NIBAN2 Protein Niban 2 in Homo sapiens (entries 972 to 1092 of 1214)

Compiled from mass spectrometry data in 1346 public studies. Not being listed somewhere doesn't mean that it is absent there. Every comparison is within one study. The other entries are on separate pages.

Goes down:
- orthochromatic stage vs polychromatophilic stage — FACS-sorted erythroid cells from in vitro differentiation of human CD34+ hematopoietic stem and progenitor cells — 1.6-fold (n=4)
- Barrett's esophagus vs normal esophagus — esophageal biopsies from humans — 4.5-fold (n=5)
- STIL vs FOXJ1-negative epithelium — laser-microdissected epithelial cells from human fallopian tube lesions and high-grade serous carcinoma — 1.5-fold (n=8)
- invasive carcinoma vs FOXJ1-negative epithelium — laser-microdissected epithelial cells from human fallopian tube lesions and high-grade serous carcinoma — 1.5-fold (n=6)
- MRPS31 knockout vs wild type — human HEK293 cells — 2.1-fold (n=4)
- serum-free substitute vs fetal bovine serum at seeding, 2 weeks culture — 3D spheroids of primary human hepatocytes — 1.6-fold (n=4)
- testosterone, follistatin and myokine cocktail combined vs untreated — human embryonic stem cell-derived skeletal muscle myotubes (GENEA016 line) differentiated in culture — 1.5-fold (n=3)
- follistatin vs untreated — human embryonic stem cell-derived skeletal muscle myotubes (GENEA016 line) differentiated in culture — 1.5-fold (n=3)
- HCMV infection (72 h) vs mock, in wild-type cells — human HFF-1 foreskin fibroblasts — 1.6-fold (n=4)
- HCMV infection (72 h) vs mock, in ZAP knockout cells — human HFF-1 foreskin fibroblasts — 1.7-fold (n=4)
- PSTK knockout vs wild type — human HT-1080 cells — 2.6-fold (n=5)
- PSTK knockout vs wild type, both treated with BSO — human HT-1080 cells — 2.7-fold (n=5)
- MERS-CoV infection (24 h) vs mock — human Huh7 hepatoma cells — 1.5-fold (n=3)
- Ngn2-induced neurons (18 days) vs hiPSCs — human hiPSC-derived Ngn2-induced neurons vs human hiPSCs — 1.7-fold (n=2)
- day 1 vs day 0 of neuronal differentiation — H9 human embryonic stem cells differentiating into induced neurons by NGN2 induction — 1.5-fold (n=2)
- day 2 vs day 0 of neuronal differentiation — H9 human embryonic stem cells differentiating into induced neurons by NGN2 induction — 2-fold (n=2)
- day 4 vs day 0 of neuronal differentiation — H9 human embryonic stem cells differentiating into induced neurons by NGN2 induction — 3.3-fold (n=2)
- day 6 vs day 0 of neuronal differentiation — H9 human embryonic stem cells differentiating into induced neurons by NGN2 induction — 3.8-fold (n=2); this study has 3 more such comparisons
- 9 days of differentiation vs undifferentiated iPSCs — human iPSC-derived NGN2-induced glial-free excitatory neurons (igNeurons) differentiated from iPSCs — 3.7-fold (n=3)
- day 40 neurons vs undifferentiated iPSCs — human iPSC-derived NGN2-induced glial-free excitatory neurons (igNeurons) differentiated from iPSCs — 2-fold (n=3)
- day 14 of neuronal induction vs undifferentiated iPSCs — human iPSC-derived cells carrying doxycycline-inducible NGN2, cultured feeder-free — 2.2-fold (n=3)
- iPSC 201B7 vs parental dermal fibroblasts — human induced pluripotent stem cells 201B7 vs human dermal fibroblasts HDF1388 in culture — 8.1-fold (n=3)
- passage 0 vs day 17 of differentiation — human induced pluripotent stem cells differentiated into keratinocytes in culture — 1.8-fold (n=5)
- IFNγ plus LPS (48 h) vs untreated — macrophages differentiated from human induced pluripotent stem cells — 1.6-fold (n=3)
- IFNγ plus LPS vs IL-4 (48 h) — macrophages differentiated from human induced pluripotent stem cells — 1.8-fold (n=3)
- day 3 of neuronal differentiation vs undifferentiated iPSCs — human KOLF2.1J iPSCs differentiated into neurons in culture — 2.5-fold (n=5)
- day 7 of neuronal differentiation vs undifferentiated iPSCs — human KOLF2.1J iPSCs differentiated into neurons in culture — 4.6-fold (n=5)
- day 10 of neuronal differentiation vs undifferentiated iPSCs — human KOLF2.1J iPSCs differentiated into neurons in culture — 3.7-fold (n=5)
- day 14 of neuronal differentiation vs undifferentiated iPSCs — human KOLF2.1J iPSCs differentiated into neurons in culture — 3.8-fold (n=5); this study has 2 more such comparisons
- day 1 vs day 0 of doxycycline-induced NGN3 differentiation — human NGN3-inducible iPSC-derived neurons (NGN3m line) differentiated in culture — 1.8-fold (n=3)
- day 3 vs day 0 of doxycycline-induced NGN3 differentiation — human NGN3-inducible iPSC-derived neurons (NGN3m line) differentiated in culture — 1.7-fold (n=3)
- day 4 of differentiation vs day 0 iPSCs — human Ff-I01 iPSCs differentiated into hepatocyte-like cells in 2D culture — 1.8-fold (n=2)
- day 7 of differentiation vs day 0 iPSCs — human Ff-I01 iPSCs differentiated into hepatocyte-like cells in 2D culture — 3.9-fold (n=3)
- day 9 of differentiation vs day 0 iPSCs — human Ff-I01 iPSCs differentiated into hepatocyte-like cells in 2D culture — 2.8-fold (n=3)
- day 11 of differentiation vs day 0 iPSCs — human Ff-I01 iPSCs differentiated into hepatocyte-like cells in 2D culture — 2.5-fold (n=3); this study has 3 more such comparisons
- differentiation day 2 (48 h) vs proliferating myoblasts (day -1) — immortalized human KM155C25 skeletal muscle satellite cells — 1.5-fold (n=3)
- differentiation day 3 (72 h) vs proliferating myoblasts (day -1) — immortalized human KM155C25 skeletal muscle satellite cells — 1.9-fold (n=3)
- differentiation day 4 (96 h) vs proliferating myoblasts (day -1) — immortalized human KM155C25 skeletal muscle satellite cells — 2.1-fold (n=3)
- hepatocellular carcinoma vs intrahepatic cholangiocarcinoma on normal liver — fresh-frozen tumour tissue from patients with liver or bile duct cancers — 2-fold (n=6)
- LNCaP prostate cancer cells vs benign RWPE-1 cells, both in MEM — human LNCaP prostate cancer cells vs human RWPE-1 benign prostate epithelial cells — 3-fold (n=3)
- compound T (48 h) vs DMSO — human LNCaP cells — 1.7-fold (n=3)
- lung tumor vs normal tumor-adjacent tissue — lung tissue of non-small cell lung cancer patients — 1.6-fold (n=25)
- large cell neuroendocrine carcinoma vs adenocarcinoma — early-stage non-small cell lung cancer tumours — 1.3-fold (n=10)
- miR-200c knockout vs wild type, both treated with 5 µM doxorubicin for 6 h — human MCF7 breast cancer cells — 1.7-fold (n=3)
- IGF1 supplementation vs none, day 10 of differentiation — primary human myotubes differentiated in culture from skeletal muscle myoblasts in serum-free medium — 1.5-fold (n=4)
- day 10 vs day 1 of differentiation, with IGF1 — primary human myotubes differentiated in culture from skeletal muscle myoblasts in serum-free medium — 1.8-fold (n=4)
- doxycycline-induced CDS2 knockout vs DMSO vehicle — human OMM2.5 uveal melanoma cells expressing Cas9 with a doxycycline-inducible CDS2 sgRNA — 1.4-fold (n=3)
- pancreatoblastoma vs normal — formalin-fixed paraffin-embedded pancreas tissue from people — 1.6-fold (n=9)
- 500 nM brequinar (7 days) vs DMSO — human PaTu-8902 pancreatic cancer cells — 1.8-fold (n=3)
- 5 uM brequinar (7 days) vs DMSO — human PaTu-8902 pancreatic cancer cells — 1.6-fold (n=3)
- PC3 prostate cancer cells vs benign RWPE-1 cells, both in MEM — human PC3 prostate cancer cells vs human RWPE-1 benign prostate epithelial cells — 2.1-fold (n=3)
- day 8 vs day 0 of neuronal induction, 2D culture — human ReNcell neural stem cells differentiated into neurons — 4-fold (n=2)
- day 18 vs day 0 of neuronal induction, 2D culture — human ReNcell neural stem cells differentiated into neurons — 2.9-fold (n=2)
- 0.22 um filtration vs non-processed — stimulated whole saliva pooled from healthy adult volunteers — quantified only in Non-processed (n=3)
- 10 µM TBBPS vs DMSO (4 days) — in vitro differentiated human SGBS adipocytes — 1.6-fold (n=4)
- rosiglitazone vs DMSO (8 days) — in vitro differentiated human SGBS adipocytes — 1.9-fold (n=3)
- 10 µM TBBPS vs DMSO (8 days) — in vitro differentiated human SGBS adipocytes — 1.6-fold (n=4)
- 50 nM IMP1088 for 18 h vs DMSO — membrane protein fraction (Triton X-114 detergent phase) of human SHEP21N neuroblastoma cells — 1.7-fold (n=3)
- differentiated vs undifferentiated, wild type — human SH-SY5Y neuroblastoma cells — 1.6-fold (n=3)
- differentiation for 10 days vs undifferentiated, wild type — human SH-SY5Y neuroblastoma cells — 2.3-fold (n=3)
- leiomyosarcoma vs undifferentiated pleomorphic sarcoma — formalin-fixed paraffin-embedded soft tissue sarcoma tumours from patients — 1.8-fold (n=10)
- periprosthetic joint infection vs non-infectious arthroplasty failure — sonicate fluid from arthroplasty components removed at revision surgery from people — 5.2-fold (n=24)
- 8 days vs 0 min of differentiation — human pluripotent stem cells differentiating into cerebral organoids — 1.4-fold (n=4)
- oxaliplatin vs untreated, both with OGT knockdown — human SW620 colorectal cancer cells — 13-fold (n=3)
- chronic vs acute stimulation at day 6 — in vitro stimulated primary human T cells — 2.1-fold (n=3)
- chronic vs acute stimulation at day 8 — in vitro stimulated primary human T cells — 2.8-fold (n=3)
- MVA infection (12 h) vs mock-infected (12 h) — PMA-differentiated human THP-1 macrophages — 1.4-fold (n=2)
- MVA infection with cytosine arabinoside (12 h) vs mock-infected (12 h) — PMA-differentiated human THP-1 macrophages — 1.5-fold (n=2)
- H2O2 (5 min) vs untreated — chromatin fraction of human U2OS cells — 3.1-fold (n=4)
- H2O2 (20 min) vs untreated — chromatin fraction of human U2OS cells — 8.7-fold (n=4)
- H2O2 (60 min) vs untreated — chromatin fraction of human U2OS cells — 10-fold (n=4)
- stage T1 grade 2-3 vs stage Ta grade 1 tumours — urothelial bladder cancer tissue from patients — 2.1-fold (n=6)
- stage T2-T3 grade 3 vs stage Ta grade 1 tumours — urothelial bladder cancer tissue from patients — 2.2-fold (n=6)

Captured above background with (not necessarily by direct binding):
- mycBirA*-Rab11a vs mycBirA* alone — streptavidin pull-downs from human A2780 ovarian cancer cells expressing mycBirA* — 5.3-fold (n=4)
- mycBirA*-Rab25 vs mycBirA* alone — streptavidin pull-downs from human A2780 ovarian cancer cells expressing mycBirA* — 2.9-fold (n=4)
- wild-type KRAS PhastID pull-down vs no-bait control — PhastID proximity-labeling streptavidin pull-downs from human A549 cells — 14-fold (n=3)
- KRAS G12D PhastID pull-down vs no-bait control — PhastID proximity-labeling streptavidin pull-downs from human A549 cells — 4-fold (n=3)
- KRAS G12V PhastID pull-down vs no-bait control — PhastID proximity-labeling streptavidin pull-downs from human A549 cells — 2.6-fold (n=3)
- CD9-TurboID vs cytosolic TurboID, 30 min biotin — streptavidin pull-downs of biotinylated proteins from CD9-knockout human A549 lung epithelial cells — 3.5-fold (n=3)
- CD9-TurboID vs cytosolic TurboID, 60 min biotin — streptavidin pull-downs of biotinylated proteins from CD9-knockout human A549 lung epithelial cells — 5.4-fold (n=3)
- CD9-TurboID vs cytosolic TurboID, 240 min biotin — streptavidin pull-downs of biotinylated proteins from CD9-knockout human A549 lung epithelial cells — 8.1-fold (n=3)
- biotin vs no biotin in MyrPalm-BirA* cells — streptavidin pull-downs from human cells expressing MyrPalm-BirA* — quantified only in MyrPalm plus biotin (n=4)
- MyrPalm-BirA* with biotin vs non-targeted BirA* — streptavidin pull-downs from human cells expressing MyrPalm-BirA* vs streptavidin pull-downs from human cells expressing BirA* — quantified only in MyrPalm plus biotin (n=3)
- PHB2-BirA*-Flag pull-down vs BirA*-Flag alone — streptavidin pull-downs from human cultured cells expressing BirA*-Flag fusions — 3.3-fold (n=3)
- AXL-BirA-HA pull-down vs BirA-HA alone, both not stimulated — BioID streptavidin pull-downs from human HEK293 cells — quantified only in AXL bait (n=3)
- EPHB6-BirA*-FLAG pull-down vs YFP-BirA*-FLAG control — streptavidin pull-downs from human Flp-In T-REx HEK293 cells expressing BirA* fusion proteins, treated with tetracycline and biotin — 8.7-fold (n=3)
- LYN-miniTurbo pull-down vs GFP-miniTurbo, both DMSO — streptavidin pull-downs of miniTurbo proximity labelling in human Flp-In T-REx 293 cells — 7.4-fold (n=3)
- FICD-FLAG pull-down vs untagged FICD control — anti-FLAG pull-downs from human HEK293T cells co-expressing FICD and PLD3 — 3.1-fold (n=3)
- EPHA2-BirA*-FLAG BioID vs YFP-BirA*-FLAG control — streptavidin pull-downs from human HEK293 T-REx cells expressing BirA*-FLAG fusions, induced with tetracycline and treated with biotin — 12-fold (n=3)
- BirA-alpha-catenin pull-down vs BirA empty vector — streptavidin pull-downs from human HLF hepatocellular carcinoma cells expressing doxycycline-induced BirA-tagged proteins — 2.7-fold (n=3)
- Kv1.3-TurboID fusion pull-down vs non-TurboID control pull-down — streptavidin pull-downs of biotinylated proteins from human Jurkat T cells — quantified only in Kv1.3-TurboID (n=3)
- 3D spheroids (tumor-initiating cell enriched) vs 2D culture — human L3.6pl pancreatic cancer cells — 1.3-fold (n=2)
- 3D spheroids (tumor-initiating cell enriched) vs 2D culture — human L3.6sl pancreatic cancer cells — 1.3-fold (n=2)
- AXL-BirA-HA pull-down vs BirA-HA alone, both not stimulated — BioID streptavidin pull-downs from human LN229 glioblastoma cells — quantified only in AXL bait (n=3)
- AXL-BirA-HA pull-down vs BirA-HA alone, both stimulated with GAS6 — BioID streptavidin pull-downs from human LN229 glioblastoma cells — 23-fold (n=3)
- MCAM-BirA*-HA pull-down vs Lyn11-BirA*-HA pull-down — BioID streptavidin pull-downs from human melanoma cells — 2.1-fold (n=3)
- galectin-9 IP vs isotype IgG IP — anti-galectin-9 immunoprecipitates from human monocyte-derived dendritic cells vs anti-IgG isotype control immunoprecipitates from human monocyte-derived dendritic cells — quantified only in Gal9 IP (n=3)
- BirA*-KRasG12V pull-down vs BirA* alone, cells on plastic dishes — streptavidin pull-downs from a human pancreatic cell line (KP4, Suit-2 or h6c7) expressing BirA* constructs — 3-fold (n=3)
- surface-biotinylated capture vs control capture, hypoxia — streptavidin pull-downs from patient-derived glioblastoma culture U3017MG — 9.8-fold (n=3)
- endocytosed biotinylated capture vs control capture, hypoxia — streptavidin pull-downs from patient-derived glioblastoma culture U3017MG — 7.8-fold (n=3)
- biotin-labelled surface pull-down vs no-biotin control — surface-biotinylated proteins from human U-87 MG glioblastoma cells — quantified only in U87 biotin (n=3)

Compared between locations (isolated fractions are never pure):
- embryonal carcinoma cells vs foreskin fibroblasts — Homo sapiens — 7.2-fold lower (n=3)
- late vs early endosomes, infected without amphotericin B — Homo sapiens A549 cells — 2.7-fold lower (n=3)
- primary adipocytes vs stromal vascular fraction — Homo sapiens — 4-fold lower (n=7)
- nucleus vs cytosol, resting cells — Homo sapiens CD4+ T cells — 4.8-fold lower (n=3)
- membrane/organelle fraction vs cytosol, resting cells — Homo sapiens CD4+ T cells — 3.4-fold lower (n=3)
- isolated cerebral vessels vs bulk cortical tissue — cortical brain tissue of healthy adult humans — 4.2-fold higher (n=4)
- heavy EVs vs small EVs — conditioned medium of human DiFi colorectal cancer cells grown in a 3D hollow-fiber bioreactor — 13-fold lower (n=4)
- non-vesicular fraction vs small EVs — conditioned medium of human DiFi colorectal cancer cells grown in a 3D hollow-fiber bioreactor — quantified only in Small EVs (n=4)
- embryonic stem cells vs foreskin fibroblasts — Homo sapiens — 100-fold lower (n=3)
- fibroblasts vs embryonic stem cells — Homo sapiens — 7-fold higher (n=3)
- fibroblasts vs iPSCs — Homo sapiens — 7.5-fold higher (n=3)
- foreskin fibroblasts vs H9 embryonic stem cells — Homo sapiens — 4.1-fold higher (n=3)
- foreskin fibroblasts vs HS980 embryonic stem cells — Homo sapiens — 4.6-fold higher (n=3)
- nuclear vs cytoplasmic fraction, mock-infected — Homo sapiens foreskin fibroblasts — 6-fold lower (n=3)
- nuclear fraction vs cytoplasmic fraction — Homo sapiens HEK293F cells — 2.2-fold lower (n=4)
- hepatic stellate cells vs hepatocytes — Homo sapiens — quantified only in Stellate cells (n=3)
- HepG2 cells vs PH5CH hepatocytes — Homo sapiens — 2.3-fold lower (n=3)
- HT-29 cells vs iPSCs — Homo sapiens — 3.7-fold higher (n=3)
- HUVECs vs iPSCs — Homo sapiens — 10-fold higher (n=3)
- hiPS cells vs HEK293 cells, both carrying inducible KRAB-dCas9 — Homo sapiens — 2.3-fold lower (n=3)